## tpi-1 (Triosephosphate isomerase), Neurospora crassa

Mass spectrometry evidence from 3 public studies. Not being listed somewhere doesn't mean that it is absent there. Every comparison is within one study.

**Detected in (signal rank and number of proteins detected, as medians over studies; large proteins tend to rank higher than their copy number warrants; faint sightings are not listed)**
  cultured cells; no. 200 of 3200 (2 studies, 190 to 220)
  mycelium; no. 230 of 3600 (1 study)
  conidia; no. 300 of 3600 (1 study)